## Homo sapiens ZDHHC2 Palmitoyltransferase ZDHHC2

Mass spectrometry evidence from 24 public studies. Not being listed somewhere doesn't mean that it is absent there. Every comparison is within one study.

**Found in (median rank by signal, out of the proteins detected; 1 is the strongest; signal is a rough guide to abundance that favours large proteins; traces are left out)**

blood  rank 1700 of 3400 (1 study)
thoracic aorta  rank 2800 of 6800 (1 study)
iPSC-derived dopaminergic neurons  rank 4100 of 8800 (1 study)
K029A cells  rank 3700 of 6600 (1 study)
renal proximal tubular epithelial cells  rank 3700 of 6400 (1 study)
renal proximal tubular epithelial cells (Homo sapiens with BK polyomavirus)  rank 3800 of 6400 (1 study)
sperm  rank 3500 of 5000 (1 study)
valve interstitial cells  rank 4400 of 7600 (1 study)
Huh7 cells  rank 5300 of 11000 (1 study)
IMR-90 cells  rank 4800 of 7500 (1 study)
SEM cells  rank 5400 of 8100 (1 study)
KBM-7 cells  rank 5200 of 7500 (1 study)
iPSC-derived cardiomyocytes  rank 6700 of 11000 (1 study)

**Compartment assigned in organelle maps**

cytoplasm (UniProt gives postsynaptic density and postsynaptic recycling endosome membrane)  MRC-5 cells, fibroblasts
plasma membrane  iNeurons

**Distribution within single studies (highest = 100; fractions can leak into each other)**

SUM149PT cells 100, HCC1143 cells 90, CAL-51 cells 63, MDA-MB-157 cells 59, down to HCC1419 cells 22

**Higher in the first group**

human Huh7 hepatoma cells | MERS-CoV infection (24 h) vs mock | 1.8-fold (n=3)
human K029A melanoma cells | pitavastatin (24 h) vs DMSO, in BRAF-inhibitor resistant cells | 1.3-fold (n=3)
lysosomes isolated by Lyso-IP from human K562 CRISPRi cells (total lysosomal extract) | MYLIP knockdown vs non-targeting control | 1.5-fold (n=3)
lysosomes isolated by Lyso-IP from human K562 CRISPRi cells (total lysosomal extract) | ATP6V1E1 knockdown vs non-targeting control | 1.5-fold (n=3)
in vitro differentiated human SGBS adipocytes | rosiglitazone vs DMSO (8 days) | 3.5-fold (n=3)
in vitro differentiated human SGBS adipocytes | 10 µM TCBPA vs DMSO (8 days) | 3.2-fold (n=4)

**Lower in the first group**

primary B cells isolated from human peripheral blood and cultured | EBV infection (4 days) vs uninfected | 1.7-fold (n=3)
primary B cells isolated from human peripheral blood and cultured | EBV infection (7 days) vs uninfected | 2.1-fold (n=3)
primary B cells isolated from human peripheral blood and cultured | EBV infection (14 days) vs uninfected | 2.3-fold (n=3)
primary B cells isolated from human peripheral blood and cultured | EBV infection (28 days) vs uninfected | 2.3-fold (n=3)
embryoid bodies differentiated from human H9 embryonic stem cells vs human H9 embryonic stem cells | embryoid body differentiation vs undifferentiated stem cells | 1.4-fold (n=3)
human HEK293T cells | MARCHF6 knockout vs non-targeting control | 1.4-fold (n=3)
human K029A melanoma cells | chronic BRAF-inhibitor resistant vs parental, both DMSO-treated | 1.5-fold (n=3)
human KASUMI-10 acute lymphoblastic leukemia cells | triciribine (24 h) vs DMSO (24 h) | 1.4-fold (n=4)
human MM.1S multiple myeloma cells | YKL-06-102 (24 h) vs DMSO | 1.3-fold (n=2)
human SW620 colorectal adenocarcinoma cells vs human SW480 colorectal adenocarcinoma cells | SW620 vs SW480 cells | 1.9-fold (n=3)